# rsbRA (RsbT co-antagonist protein RsbRA) in Bacillus subtilis

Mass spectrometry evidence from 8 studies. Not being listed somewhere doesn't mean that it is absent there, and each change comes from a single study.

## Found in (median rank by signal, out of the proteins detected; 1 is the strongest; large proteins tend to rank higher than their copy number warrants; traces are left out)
- cultured cells	rank 630 of 1700 (6 studies, 580 to 1000)
- pellicle biofilm	rank 820 of 2500 (1 study)

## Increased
- crude membrane fraction of Bacillus subtilis 168 carrying pRAG3::isaA grown in LB medium; subtilin-induced IsaA production (2 h) vs non-induced: quantified only in IsaA induced (n=3)
- Bacillus subtilis PY79 wild-type cells; 3% ethanol (60 min) vs untreated: 1.7x (n=3)

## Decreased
- Bacillus subtilis PY79 cells with clean deletion of rsbRA-rsbS and all other stressosome components vs Bacillus subtilis PY79 wild-type cells; stressosome component deletion vs wild type, untreated: quantified only in WT untreated (n=3)
- Bacillus subtilis PY79 cells with stop codons in rsbRA and rsbS and deletion of other stressosome components vs Bacillus subtilis PY79 wild-type cells; rsbRA and rsbS stop codons with other stressosome component deletions vs wild type, untreated: quantified only in WT untreated (n=3)